# SLC39A9, Zinc transporter ZIP9, Homo sapiens [Q9NUM3]

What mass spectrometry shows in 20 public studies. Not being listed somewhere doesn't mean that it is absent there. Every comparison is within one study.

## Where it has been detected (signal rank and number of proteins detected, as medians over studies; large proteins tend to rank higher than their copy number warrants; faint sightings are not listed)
NCI-H1975 cells; no. 1300 of 7900 (1 study)
SK-MEL-2 cells; no. 1600 of 8000 (1 study)
SK-MEL-147 cells; no. 1700 of 8000 (1 study)
NCI-H2030 cells; no. 1900 of 7900 (1 study)
BLM cells; no. 2000 of 7700 (1 study)
LPS141 cells; no. 2100 of 8200 (1 study)
U-87 MG cells; no. 1500 of 2500 (1 study)
Ramos cells; no. 4000 of 6800 (1 study)
MDA-MB-231 cells; no. 4800 of 9500 (2 studies, 4200 to 5400)
SH-SY5Y cells; no. 4400 of 7500 (1 study)
ML-2 cells; no. 3900 of 5800 (1 study)
Mono-Mac-6 cells; no. 4100 of 6000 (1 study)
IMR-90 cells; no. 5100 of 8500 (1 study)

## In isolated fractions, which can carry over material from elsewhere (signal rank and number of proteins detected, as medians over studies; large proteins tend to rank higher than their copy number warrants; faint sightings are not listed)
NBL-S cells, plasma membrane; no. 640 of 4800 (1 study)
SH-SY5Y cells, plasma membrane; no. 860 of 4600 (1 study)
neuroblastoma xenograft, plasma membrane; no. 910 of 4300 (1 study)
NLF cells, plasma membrane; no. 1200 of 4300 (1 study)

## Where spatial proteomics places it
Golgi apparatus; U2OS cells

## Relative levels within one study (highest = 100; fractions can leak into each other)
SK-BR-3 cells 100, MCF7 cells 83, HCC1954 cells 76, HCC70 cells 75, down to HCC1569 cells 40
T47D cells 100, HCC1419 cells 83, MCF7 cells 64, HCC1143 cells 48, down to BT-20 cells 32
NALM-16 cells 100, TANOUE cells 78, COG-LL-356h cells 73, KARPAS-45 cells 70, down to MOLT-13 cells 31
A431 cells 100, MCF7 cells 72, NCI-H1975 cells 71, SK-MEL-2 cells 52, down to K562 cells 27

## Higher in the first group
CDS2 knockout vs control sgRNA [human K562 leukemia cells]: 3× (n=4)
hepatocellular carcinoma tumor vs adjacent non-tumorous liver [immune cell-depleted cell pellets (tumor, hepatocyte and stromal cells) from liver tissue of patients with hepatocellular carcinoma]: 2.4× (n=29)
retinoic acid in 10% FBS for 6 days vs undifferentiated [human SH-SY5Y neuroblastoma cells]: 3.2× (n=3)
2% DMSO vs N2B27 medium without DMSO [human naive pluripotent stem cells differentiated in 2D culture toward trophectoderm]: 1.6×

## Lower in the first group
22Rv1 prostate cancer cells vs benign RWPE-1 cells, both in MEM [human 22Rv1 prostate cancer cells vs human RWPE-1 benign prostate epithelial cells]: quantified only in RWPE-1 MEM (n=3)
iPSC 201B7 vs parental dermal fibroblasts [human induced pluripotent stem cells 201B7 vs human dermal fibroblasts HDF1388 in culture]: quantified only in Fibroblasts (n=3)
PUM2 siRNA vs non-targeting siRNA [human KGN granulosa tumor cells]: 1.6× (n=3)
WEHI-092 (6 h) vs DMSO [human MDA-MB-231 breast cancer cells]: 2× (n=5)

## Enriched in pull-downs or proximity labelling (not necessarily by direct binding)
N-terminally FLAG-HA-tagged FAM98A pull-down vs parental cells without construct [anti-FLAG pull-downs from human HEK Flp-In T-REx 293 cells]: 2.7× (n=3)

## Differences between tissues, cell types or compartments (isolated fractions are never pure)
membrane/organelle fraction vs cytosol, resting cells [Homo sapiens CD4+ T cells]: 7.9× higher (n=3)